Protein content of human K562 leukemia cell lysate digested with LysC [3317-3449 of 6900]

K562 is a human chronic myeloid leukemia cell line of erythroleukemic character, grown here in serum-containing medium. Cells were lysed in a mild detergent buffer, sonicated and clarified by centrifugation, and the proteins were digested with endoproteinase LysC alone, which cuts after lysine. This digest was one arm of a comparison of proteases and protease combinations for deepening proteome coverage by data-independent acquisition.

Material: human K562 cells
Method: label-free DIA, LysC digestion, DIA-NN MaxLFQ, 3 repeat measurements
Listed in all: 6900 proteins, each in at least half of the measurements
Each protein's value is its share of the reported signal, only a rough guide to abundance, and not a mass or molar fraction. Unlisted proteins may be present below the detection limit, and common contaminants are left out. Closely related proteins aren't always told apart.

| Gene | Accession | Name | Amount (ppm) |
| --- | --- | --- | --- |
| BNIP1 | Q12981 | Vesicle transport protein SEC20 | 19 |
| GINS1 | Q14691 | DNA replication complex GINS protein PSF1 | 19 |
| ESS2 | Q96DF8 | Splicing factor ESS-2 homolog | 19 |
| CRTAP | O75718 | Cartilage-associated protein | 19 |
| HAUS8 | Q9BT25 | HAUS augmin-like complex subunit 8 | 19 |
| FOXRED1 | Q96CU9 | FAD-dependent oxidoreductase domain-containing protein 1 | 19 |
| SNF8 | Q96H20 | Vacuolar-sorting protein SNF8 | 19 |
| LSS | P48449 | Lanosterol synthase | 19 |
| GSE1 | Q14687 | Genetic suppressor element 1 | 19 |
| POLR3E | Q9NVU0 | DNA-directed RNA polymerase III subunit RPC5 | 19 |
| GGA2 | Q9UJY4 | ADP-ribosylation factor-binding protein GGA2 | 18 |
| KRI1 | Q8N9T8 | Protein KRI1 homolog | 18 |
| CRAT | P43155 | Carnitine O-acetyltransferase | 18 |
| ZWINT | O95229 | Outer kinetochore KNL1 complex subunit ZWINT | 18 |
| KIAA1143 | Q96AT1 | Uncharacterized protein KIAA1143 | 18 |
| CCDC51 | Q96ER9 | Mitochondrial potassium channel | 18 |
| FAM118B | Q9BPY3 | Protein FAM118B | 18 |
| CORO7 | P57737 | Coronin-7 | 18 |
| DNMT3B | Q9UBC3 | DNA (cytosine-5)-methyltransferase 3B | 18 |
| VPS37B | Q9H9H4 | Vacuolar protein sorting-associated protein 37B | 18 |
| SLMAP | Q14BN4 | Sarcolemmal membrane-associated protein | 18 |
| SGF29 | Q96ES7 | SAGA-associated factor 29 | 18 |
| PELP1 | Q8IZL8 | Proline-, glutamic acid- and leucine-rich protein 1 | 18 |
| SEL1L | Q9UBV2 | Protein sel-1 homolog 1 | 18 |
| MICALL1 | Q8N3F8 | MICAL-like protein 1 | 18 |
| ADNP | Q9H2P0 | Activity-dependent neuroprotector homeobox protein | 18 |
| POLRMT | O00411 | DNA-directed RNA polymerase, mitochondrial | 18 |
| PIP4P1 | Q86T03 | Type 1 phosphatidylinositol 4,5-bisphosphate 4-phosphatase | 18 |
| UIMC1 | Q96RL1 | BRCA1-A complex subunit RAP80 | 18 |
| RCL1 | Q9Y2P8 | RNA 3'-terminal phosphate cyclase-like protein | 18 |
| ACSL1 | P33121 | Long-chain-fatty-acid--CoA ligase 1 | 18 |
| PPP1R18 | Q6NYC8 | Phostensin | 18 |
| KDM5B | Q9UGL1 | Lysine-specific demethylase 5B | 18 |
| ZNF687 | Q8N1G0 | Zinc finger protein 687 | 18 |
| CUX1 | P39880 | Homeobox protein cut-like 1 | 18 |
| HMCES | Q96FZ2 | Abasic site processing protein HMCES | 18 |
| RCOR3 | Q9P2K3 | REST corepressor 3 | 18 |
| POLA1 | P09884 | DNA polymerase alpha catalytic subunit | 18 |
| ORC1 | Q13415 | Origin recognition complex subunit 1 | 18 |
| SHMT1 | P34896 | Serine hydroxymethyltransferase, cytosolic | 18 |
| ASPSCR1 | Q9BZE9 | Tether containing UBX domain for GLUT4 | 18 |
| NOP53 | Q9NZM5 | Ribosome biogenesis protein NOP53 | 18 |
| PUS7L | Q9H0K6 | Pseudouridylate synthase PUS7L | 18 |
| STX16 | O14662 | Syntaxin-16 | 18 |
| GEMIN2 | O14893 | Gem-associated protein 2 | 18 |
| PPP1R9B | Q96SB3 | Neurabin-2 | 18 |
| JUND | P17535 | Transcription factor JunD | 18 |
| PHAX | Q9H814 | Phosphorylated adapter RNA export protein | 18 |
| PIGK | Q92643 | GPI-anchor transamidase | 18 |
| INPP5B | P32019 | Type II inositol 1,4,5-trisphosphate 5-phosphatase | 18 |
| PPP2R5E | Q16537 | Serine/threonine-protein phosphatase 2A 56 kDa regulatory subunit epsilon isoform | 18 |
| BPGM | P07738 | Bisphosphoglycerate mutase | 18 |
| LRSAM1 | Q6UWE0 | E3 ubiquitin-protein ligase LRSAM1 | 18 |
| HMGCR | P04035 | 3-hydroxy-3-methylglutaryl-coenzyme A reductase | 18 |
| PAN2 | Q504Q3 | PAN2-PAN3 deadenylation complex catalytic subunit PAN2 | 18 |
| LNPK | Q9C0E8 | Endoplasmic reticulum junction formation protein lunapark | 18 |
| COQ8A | Q8NI60 | Atypical kinase COQ8A, mitochondrial | 18 |
| DCTN4 | Q9UJW0 | Dynactin subunit 4 | 18 |
| PDRG1 | Q9NUG6 | p53 and DNA damage-regulated protein 1 | 18 |
| TBCC | Q15814 | Tubulin-specific chaperone C | 18 |
| TBC1D23 | Q9NUY8 | TBC1 domain family member 23 | 18 |
| MARK2 | Q7KZI7 | Serine/threonine-protein kinase MARK2 | 18 |
| RP2 | O75695 | Protein XRP2 | 18 |
| POLA2 | Q14181 | DNA polymerase alpha subunit B | 18 |
| DDA1 | Q9BW61 | DET1- and DDB1-associated protein 1 | 18 |
| POLR1E | Q9GZS1 | DNA-directed RNA polymerase I subunit RPA49 | 18 |
| BLOC1S6 | Q9UL45 | Biogenesis of lysosome-related organelles complex 1 subunit 6 | 18 |
| INIP | Q9NRY2 | SOSS complex subunit C | 18 |
| MLH1 | P40692 | DNA mismatch repair protein Mlh1 | 18 |
| ITPKC | Q96DU7 | Inositol-trisphosphate 3-kinase C | 18 |
| PCGF2 | P35227 | Polycomb group RING finger protein 2 | 18 |
| TLE3 | Q04726 | Transducin-like enhancer protein 3 | 18 |
| BPTF | Q12830 | Nucleosome-remodeling factor subunit BPTF | 18 |
| RAP2C | Q9Y3L5 | Ras-related protein Rap-2c | 18 |
| SOS1 | Q07889 | Son of sevenless homolog 1 | 18 |
| MAP1S | Q66K74 | Microtubule-associated protein 1S | 18 |
| DNAAF10 | Q96MX6 | Dynein axonemal assembly factor 10 | 18 |
| DHCR24 | Q15392 | Delta(24)-sterol reductase | 18 |
| PDK1 | Q15118 | [Pyruvate dehydrogenase (acetyl-transferring)] kinase isozyme 1, mitochondrial | 18 |
| CCDC50 | Q8IVM0 | Coiled-coil domain-containing protein 50 | 18 |
| CYP51A1 | Q16850 | Lanosterol 14-alpha demethylase | 18 |
| FLYWCH2 | Q96CP2 | FLYWCH family member 2 | 18 |
| BECN1 | Q14457 | Beclin-1 | 17 |
| SRGN | P10124 | Serglycin | 17 |
| TOR1AIP2 | Q8NFQ8 | Torsin-1A-interacting protein 2 | 17 |
| TMED7 | Q9Y3B3 | Transmembrane emp24 domain-containing protein 7 | 17 |
| APC | P25054 | Adenomatous polyposis coli protein | 17 |
| CALCOCO2 | Q13137 | Calcium-binding and coiled-coil domain-containing protein 2 | 17 |
| RABEPK | Q7Z6M1 | Rab9 effector protein with kelch motifs | 17 |
| HARS2 | P49590 | Histidine--tRNA ligase, mitochondrial | 17 |
| PRMT7 | Q9NVM4 | Protein arginine N-methyltransferase 7 | 17 |
| CCDC174 | Q6PII3 | Coiled-coil domain-containing protein 174 | 17 |
| TNKS1BP1 | Q9C0C2 | 182 kDa tankyrase-1-binding protein | 17 |
| TMED8 | Q6PL24 | Protein TMED8 | 17 |
| FDX1 | P10109 | Adrenodoxin, mitochondrial | 17 |
| STXBP1 | P61764 | Syntaxin-binding protein 1 | 17 |
| HEATR1 | Q9H583 | HEAT repeat-containing protein 1 | 17 |
| CHCHD1 | Q96BP2 | Small ribosomal subunit protein mS37 | 17 |
| BAG5 | Q9UL15 | BAG family molecular chaperone regulator 5 | 17 |
| NADK2 | Q4G0N4 | NAD kinase 2, mitochondrial | 17 |
| MIB1 | Q86YT6 | E3 ubiquitin-protein ligase MIB1 | 17 |
| TRMT6 | Q9UJA5 | tRNA (adenine(58)-N(1))-methyltransferase non-catalytic subunit TRM6 | 17 |
| MOCS2 | O96007 | Molybdopterin synthase catalytic subunit | 17 |
| WASHC3 | Q9Y3C0 | WASH complex subunit 3 | 17 |
| VCPIP1 | Q96JH7 | Deubiquitinating protein VCPIP1 | 17 |
| FTO | Q9C0B1 | Alpha-ketoglutarate-dependent dioxygenase FTO | 17 |
| STX5 | Q13190 | Syntaxin-5 | 17 |
| SLC25A21 | Q9BQT8 | Mitochondrial 2-oxodicarboxylate carrier | 17 |
| DUSP12 | Q9UNI6 | Dual specificity protein phosphatase 12 | 17 |
| USP11 | P51784 | Ubiquitin carboxyl-terminal hydrolase 11 | 17 |
| CCNL2 | Q96S94 | Cyclin-L2 | 17 |
| SLC7A1 | P30825 | High affinity cationic amino acid transporter 1 | 17 |
| TRAPPC9 | Q96Q05 | Trafficking protein particle complex subunit 9 | 17 |
| DAB2 | P98082 | Disabled homolog 2 | 17 |
| DHX38 | Q92620 | Pre-mRNA-splicing factor ATP-dependent RNA helicase PRP16 | 17 |
| ABRAXAS1 | Q6UWZ7 | BRCA1-A complex subunit Abraxas 1 | 17 |
| SOCS2 | O14508 | Suppressor of cytokine signaling 2 | 17 |
| PLEKHA2 | Q9HB19 | Pleckstrin homology domain-containing family A member 2 | 17 |
| DST | Q03001 | Dystonin | 17 |
| BRD2 | P25440 | Bromodomain-containing protein 2 | 17 |
| BSDC1 | Q9NW68 | BSD domain-containing protein 1 | 17 |
| RDH10 | Q8IZV5 | Retinol dehydrogenase 10 | 17 |
| MAP4K4 | O95819 | Mitogen-activated protein kinase kinase kinase kinase 4 | 17 |
| MTMR1 | Q13613 | Phosphatidylinositol-3-phosphate phosphatase MTMR1 | 17 |
| ZHX1 | Q9UKY1 | Zinc fingers and homeoboxes protein 1 | 17 |
| SLC19A1 | P41440 | Reduced folate transporter | 17 |
| GMPPB | Q9Y5P6 | Mannose-1-phosphate guanylyltransferase catalytic subunit beta | 17 |
| BAG1 | Q99933 | BAG family molecular chaperone regulator 1 | 17 |
| ANKRD28 | O15084 | Serine/threonine-protein phosphatase 6 regulatory ankyrin repeat subunit A | 17 |
| CCM2 | Q9BSQ5 | Cerebral cavernous malformations 2 protein | 17 |
| PAXBP1 | Q9Y5B6 | PAX3- and PAX7-binding protein 1 | 17 |
| CRCP | O75575 | DNA-directed RNA polymerase III subunit RPC9 | 17 |
| NUP188 | Q5SRE5 | Nucleoporin NUP188 | 17 |